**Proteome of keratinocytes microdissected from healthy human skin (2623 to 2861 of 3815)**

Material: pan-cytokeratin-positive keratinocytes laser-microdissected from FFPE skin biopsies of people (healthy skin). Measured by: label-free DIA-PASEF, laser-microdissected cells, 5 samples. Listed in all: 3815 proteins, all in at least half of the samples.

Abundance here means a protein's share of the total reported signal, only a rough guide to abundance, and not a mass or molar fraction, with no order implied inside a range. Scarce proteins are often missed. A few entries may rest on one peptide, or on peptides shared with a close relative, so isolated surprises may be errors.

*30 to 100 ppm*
gene	description
ACOT9	Acyl-coenzyme A thioesterase 9, mitochondrial
ACTR1B	Beta-centractin
ADAM17	Disintegrin and metalloproteinase domain-containing protein 17
ADD1	Alpha-adducin
AGFG1	Arf-GAP domain and FG repeat-containing protein 1
AGPS	Alkyldihydroxyacetonephosphate synthase, peroxisomal
AGTPBP1	Cytosolic carboxypeptidase 1
AIP	AH receptor-interacting protein
AJUBA	LIM domain-containing protein ajuba
ALDH18A1	Delta-1-pyrroline-5-carboxylate synthase
ALKBH4	Alpha-ketoglutarate-dependent dioxygenase alkB homolog 4
ALOX5AP	Arachidonate 5-lipoxygenase-activating protein
ANKHD1	Ankyrin repeat and KH domain-containing protein 1
ARHGAP17	Rho GTPase-activating protein 17
ARID1A	AT-rich interactive domain-containing protein 1A
ARL2	ADP-ribosylation factor-like protein 2
ARRB1	Beta-arrestin-1
ASCC2	Activating signal cointegrator 1 complex subunit 2
ATP5MJ	ATP synthase F(0) complex subunit j, mitochondrial
BABAM1	BRISC and BRCA1-A complex member 1
BCCIP	BRCA2 and CDKN1A-interacting protein
BCKDK	Branched-chain alpha-ketoacid dehydrogenase kinase
BCL2L13	Bcl-2-like protein 13
BGN	Biglycan
BLOC1S2	Biogenesis of lysosome-related organelles complex 1 subunit 2
BMS1	Ribosome biogenesis protein BMS1 homolog
BPHL	Serine hydrolase BPHL
BYSL	Bystin
C11orf98	Uncharacterized protein C11orf98
C4A	Complement C4-A
CACNA2D1	Voltage-dependent calcium channel subunit alpha-2/delta-1
CALD1	Caldesmon
CALU	Calumenin
CARM1	Histone-arginine methyltransferase CARM1
CARMIL1	F-actin-uncapping protein LRRC16A
CDC73	Parafibromin
CDS2	Phosphatidate cytidylyltransferase 2
CEPT1	Choline/ethanolaminephosphotransferase 1
CERT1	Ceramide transfer protein
CFD	Complement factor D
CHCHD6	MICOS complex subunit MIC25
CLCA2	Calcium-activated chloride channel regulator 2
CLU	Clusterin
CMTR1	Cap-specific mRNA (nucleoside-2'-O-)-methyltransferase 1
CNOT2	CCR4-NOT transcription complex subunit 2
CORO7	Coronin-7
CPSF3	Cleavage and polyadenylation specificity factor subunit 3
CREB1	Cyclic AMP-responsive element-binding protein 1
CREG1	Protein CREG1
CRNKL1	Crooked neck-like protein 1
CYTH2	Cytohesin-2
DDX39A	ATP-dependent RNA helicase DDX39A
DDX47	Probable ATP-dependent RNA helicase DDX47
DHX30	ATP-dependent RNA helicase DHX30
DHX8	ATP-dependent RNA helicase DHX8
DNAJA3	DnaJ homolog subfamily A member 3, mitochondrial
DNAJC5	DnaJ homolog subfamily C member 5
DNAJC9	DnaJ homolog subfamily C member 9
EIPR1	EARP and GARP complex-interacting protein 1
ELMO1/ELMO2	Engulfment and cell motility protein 1
ELMOD2	ELMO domain-containing protein 2
EMC2	ER membrane protein complex subunit 2
EPB41L3	Band 4.1-like protein 3
ERGIC3	Endoplasmic reticulum-Golgi intermediate compartment protein 3
ERO1A	ERO1-like protein alpha
EXOSC9	Exosome complex component RRP45
EXPH5	Exophilin-5
FADD	FAS-associated death domain protein
FAH	Fumarylacetoacetase
FAHD1	Oxaloacetate tautomerase FAHD1, mitochondrial
FAM98C	Protein FAM98C
FBXL8	F-box/LRR-repeat protein 8
FBXO22	F-box only protein 22
FERMT1	Fermitin family homolog 1
FHIP1A	FHF complex subunit HOOK-interacting protein 1A
FKBP5	Peptidyl-prolyl cis-trans isomerase FKBP5
GALNT1	Polypeptide N-acetylgalactosaminyltransferase 1
GATAD2A	Transcriptional repressor p66-alpha
GBF1	Golgi-specific brefeldin A-resistance guanine nucleotide exchange factor 1
GPX4	Phospholipid hydroperoxide glutathione peroxidase GPX4
GRHL2	Grainyhead-like protein 2 homolog
GRWD1	Glutamate-rich WD repeat-containing protein 1
GSTM2	Glutathione S-transferase Mu 2
GTF2A2	Transcription initiation factor IIA subunit 2
GTF3C3	General transcription factor 3C polypeptide 3
GTF3C4	General transcription factor 3C polypeptide 4
GYS1	Glycogen [starch] synthase, muscle
HDAC6	Protein deacetylase HDAC6
HDDC2	5'-deoxynucleotidase HDDC2
HIP1R	Huntingtin-interacting protein 1-related protein
HRG	Histidine-rich glycoprotein
HSPA14	Heat shock 70 kDa protein 14
HTT	Huntingtin
IGLL5	Immunoglobulin lambda-like polypeptide 5
INTS8	Integrator complex subunit 8
IRF2BPL	Probable E3 ubiquitin-protein ligase IRF2BPL
IRGQ	Immunity-related GTPase family Q protein
ITPRIP	Inositol 1,4,5-trisphosphate receptor-interacting protein
KDM5C	Lysine-specific demethylase 5C
KLF5	Krueppel-like factor 5
KNG1	Kininogen-1
KPNA4	Importin subunit alpha-3
KPNA6	Importin subunit alpha-7
LANCL2	LanC-like protein 2
LAS1L	Ribosomal biogenesis protein LAS1L
LDAH	Lipid droplet-associated hydrolase
LGALSL	Galectin-related protein
LXN	Latexin
LYZ	Lysozyme C
MAOB	Amine oxidase [flavin-containing] B
MAP4K5	Mitogen-activated protein kinase kinase kinase kinase 5
MAPK14	Mitogen-activated protein kinase 14
MAPKAPK3	MAP kinase-activated protein kinase 3
MARK2	Serine/threonine-protein kinase MARK2
MAVS	Mitochondrial antiviral-signaling protein
MESD	LRP chaperone MESD
METAP1	Methionine aminopeptidase 1
METTL16	RNA N(6)-adenosine-methyltransferase METTL16
MFAP1	Microfibrillar-associated protein 1
MICAL1	[F-actin]-monooxygenase MICAL1
MIOS	GATOR2 complex protein MIOS
MIPEP	Mitochondrial intermediate peptidase
MMP16	Matrix metalloproteinase-16
MMS19	MMS19 nucleotide excision repair protein homolog
MON2	Protein MON2 homolog
MORC3	MORC family CW-type zinc finger protein 3
MRPL11	Large ribosomal subunit protein uL11m
MRPL50	Large ribosomal subunit protein mL50
MRPS22	Small ribosomal subunit protein mS22
MRPS23	Small ribosomal subunit protein mS23
MSH6	DNA mismatch repair protein Msh6
MTIF2	Translation initiation factor IF-2, mitochondrial
MVD	Diphosphomevalonate decarboxylase
MYH10	Myosin-10
MYO1B	Unconventional myosin-Ib
NAA25	N-alpha-acetyltransferase 25, NatB auxiliary subunit
NAB2	NGFI-A-binding protein 2
NADK2	NAD kinase 2, mitochondrial
NDUFA4	Cytochrome c oxidase subunit NDUFA4
NDUFA5	NADH dehydrogenase [ubiquinone] 1 alpha subcomplex subunit 5
NEBL	Nebulette
NECTIN2	Nectin-2
NOC3L	Nucleolar complex protein 3 homolog
NPC1	NPC intracellular cholesterol transporter 1
NPNT	Nephronectin
NQO2	Ribosyldihydronicotinamide dehydrogenase [quinone]
NR1D1	Nuclear receptor subfamily 1 group D member 1
NRDC	Nardilysin
NT5C	5'(3')-deoxyribonucleotidase, cytosolic type
NT5C2	Cytosolic purine 5'-nucleotidase
NUB1	NEDD8 ultimate buster 1
NUDT19	Acyl-coenzyme A diphosphatase NUDT19
OXR1	Oxidation resistance protein 1
PARP12	Protein mono-ADP-ribosyltransferase PARP12
PCCA	Propionyl-CoA carboxylase alpha chain, mitochondrial
PDE12	2',5'-phosphodiesterase 12
PDXDC1	Pyridoxal-dependent decarboxylase domain-containing protein 1
PELP1	Proline-, glutamic acid- and leucine-rich protein 1
PIGS	GPI-anchor transamidase component PIGS
PLA2G4B	Cytosolic phospholipase A2 beta
PLEKHF2	Pleckstrin homology domain-containing family F member 2
POGLUT1	Protein O-glucosyltransferase 1
POLR2C	DNA-directed RNA polymerase II subunit RPB3
PPP1R18	Phostensin
PPP1R8	Nuclear inhibitor of protein phosphatase 1
PPP4C	Serine/threonine-protein phosphatase 4 catalytic subunit
PRKCD	Protein kinase C delta type
PRKD2	Serine/threonine-protein kinase D2
PRRC2C	Protein PRRC2C
PTGES2	Prostaglandin E synthase 2
PTGR3	Prostaglandin reductase 3
PTK2	Focal adhesion kinase 1
PUM3	Pumilio homolog 3
PWP2	Periodic tryptophan protein 2 homolog
PYGM	Glycogen phosphorylase, muscle form
QNG1	Queuosine 5'-phosphate N-glycosylase/hydrolase
RAB8B	Ras-related protein Rab-8B
RABL3	Rab-like protein 3
RAD21	Double-strand-break repair protein rad21 homolog
RAE1	mRNA export factor RAE1
RAP2B	Ras-related protein Rap-2b
RBM42	RNA-binding protein 42
RBMS1/RBMS2	RNA-binding motif, single-stranded-interacting protein 1
RCN1	Reticulocalbin-1
REL	Proto-oncogene c-Rel
RFC4	Replication factor C subunit 4
ROCK2	Rho-associated protein kinase 2
RP2	Protein XRP2
RPS29	Small ribosomal subunit protein uS14
RRP1B	Ribosomal RNA processing protein 1 homolog B
RRP8	Ribosomal RNA-processing protein 8
RSU1	Ras suppressor protein 1
S100A7	Protein S100-A7
SARG	Specifically androgen-regulated gene protein
SCFD1	Sec1 family domain-containing protein 1
SCO2	Protein SCO2 homolog, mitochondrial
SDCBP2	Syntenin-2
SEC14L2	SEC14-like protein 2
SEC24B	Protein transport protein Sec24B
SEPTIN4	Septin-4
SETMAR	Histone-lysine N-methyltransferase SETMAR
SLC25A10	Mitochondrial dicarboxylate carrier
SLC3A2	Amino acid transporter heavy chain SLC3A2
SLC7A5	Large neutral amino acids transporter small subunit 1
SMARCA4	SWI/SNF-related matrix-associated actin-dependent regulator of chromatin subfamily A member 4
SNAP29	Synaptosomal-associated protein 29
SNX15	Sorting nexin-15
SPINK5	Serine protease inhibitor Kazal-type 5
SPINT1	Kunitz-type protease inhibitor 1
SRPRB	Signal recognition particle receptor subunit beta
SRRM1	Serine/arginine repetitive matrix protein 1
TBC1D9B	TBC1 domain family member 9B
TBCD	Tubulin-specific chaperone D
THOC2	THO complex subunit 2
THOC6	THO complex subunit 6
TJP1	Tight junction protein 1
TNPO3	Transportin-3
TPRG1	Tumor protein p63-regulated gene 1 protein
TRAPPC8	Trafficking protein particle complex subunit 8
TRIM21	E3 ubiquitin-protein ligase TRIM21
TRIP6	Thyroid receptor-interacting protein 6
TSFM	Elongation factor Ts, mitochondrial
TUBGCP2	Gamma-tubulin complex component 2
TXNRD1	Thioredoxin reductase 1, cytoplasmic
UBE2E1/UBE2E3/UBE2E2	Ubiquitin-conjugating enzyme E2 E1
USP25	Ubiquitin carboxyl-terminal hydrolase 25
USP47	Ubiquitin carboxyl-terminal hydrolase 47
UTP3	Something about silencing protein 10
VAMP2	Vesicle-associated membrane protein 2
VPS16	Vacuolar protein sorting-associated protein 16 homolog
VPS37C	Vacuolar protein sorting-associated protein 37C
VPS45	Vacuolar protein sorting-associated protein 45
VPS51	Vacuolar protein sorting-associated protein 51 homolog
WDR13	WD repeat-containing protein 13
WDR36	WD repeat-containing protein 36
XRN1	5'-3' exoribonuclease 1
ZC3H4	Zinc finger CCCH domain-containing protein 4
ZFP91	E3 ubiquitin-protein ligase ZFP91
ZRANB3	DNA annealing helicase and endonuclease ZRANB3